RRF – Ribosome-recycling factor, chloroplastic in Arabidopsis thaliana

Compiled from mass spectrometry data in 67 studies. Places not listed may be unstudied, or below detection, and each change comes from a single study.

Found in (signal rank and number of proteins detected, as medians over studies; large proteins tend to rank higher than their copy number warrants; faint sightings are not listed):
• seedling [#260 of 3900 (20 studies, middle half 190 to 440)]
• leaf [#250 of 2100 (17 studies, middle half 200 to 360)]
• shoot [#400 of 4400 (5 studies, 140 to 550)]
• rosette [#390 of 3100 (4 studies, 190 to 620)]
• seedling (Arabidopsis thaliana with Actinacidiphila cocklensis) [#390 of 2400 (1 study)]
• whole plant [#640 of 4600 (5 studies, 110 to 780)]
• seedling (Arabidopsis thaliana with Actinacidiphila bryophytorum) [#480 of 2400 (1 study)]
• leaf epidermis [#620 of 3700 (1 study)]
• leaf epidermis (Arabidopsis thaliana with Fusarium graminearum) [#770 of 3600 (1 study)]
• cultured cells [#840 of 3500 (3 studies, 650 to 2800)]
• phyllosphere (Methylobacterium extorquens with Arabidopsis thaliana) [#670 of 2200 (1 study)]
• cell suspension culture [#1500 of 4800 (1 study)]
• seed [#2500 of 7800 (1 study)]
• dry seed [#1800 of 2800 (1 study)]
• root [#3000 of 5700 (4 studies, 620 to 3400)]

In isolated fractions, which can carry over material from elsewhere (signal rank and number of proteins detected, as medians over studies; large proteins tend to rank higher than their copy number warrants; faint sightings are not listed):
• seedling, heat-stable proteome [#44 of 650 (1 study)]
• leaf, chloroplasts [#140 of 1400 (1 study)]
• germinating seed, heat-stable proteome [#95 of 490 (1 study)]
• leaf apoplast, apoplastic fluid (Arabidopsis thaliana with Albugo laibachii) [#280 of 2000 (1 study)]
• leaf apoplast, apoplastic fluid [#240 of 1400 (2 studies, 220 to 260)]
• leaf apoplast, apoplastic fluid (Arabidopsis thaliana with Albugo candida) [#330 of 2000 (1 study)]
• leaf, apoplastic fluid [#320 of 1300 (1 study)]
• seed, monosomes [#720 of 6300 (1 study)]
• leaf, membranes [#560 of 2600 (1 study)]
• cotyledon, soluble fraction [#530 of 1800 (1 study)]
• hypocotyl, cytosol [#720 of 2900 (1 study)]
• cell suspension culture, soluble fraction [#1500 of 6000 (1 study)]
• seed, polysomes [#1800 of 6400 (1 study)]

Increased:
• seeds of Arabidopsis thaliana Col-0 | 48 h vs 26 h after imbibition | 6.4× (n=3)
• seeds of Arabidopsis thaliana Col-0 | 72 h vs 48 h after imbibition | 5.3× (n=3)
• whole seedlings of Arabidopsis thaliana Col-0 grown 3 days in the dark | 24 h white light vs 0 h (etiolated) | 1.6× (n=3)
• whole seedlings of Arabidopsis thaliana Col-0 grown 3 days in the dark | 72 h white light vs 0 h (etiolated) | 1.7× (n=3)
• whole seedlings of Arabidopsis thaliana Col-0 grown 3 days in the dark | 96 h white light vs 0 h (etiolated) | 1.7× (n=3)
• Arabidopsis thaliana cell suspension cultures | light-grown vs dark-grown | 1.7× (n=4)

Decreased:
• seedlings of Arabidopsis thaliana Col-0 | 150 mM NaCl for 2 days vs untreated, in Col-0 | 5.2× (n=3)
• 6-day-old Arabidopsis thaliana Col-0 seedlings | lincomycin vs untreated, in Col-0 | 4.1× (n=3)
• 6-day-old Arabidopsis thaliana gun1-102 mutant seedlings | lincomycin vs untreated, in gun1-102 mutant | 5.2× (n=3)
• Arabidopsis thaliana plants | nitrogen starvation vs control with nitrogen, in atg5 knockout | 1.8× (n=4)
• Arabidopsis thaliana plants | nitrogen starvation vs control with nitrogen, in atg7 knockout | 1.7× (n=4)
• Arabidopsis thaliana plants | nitrogen starvation vs control with nitrogen, in atg8 nine-gene mutant | 1.6× (n=4)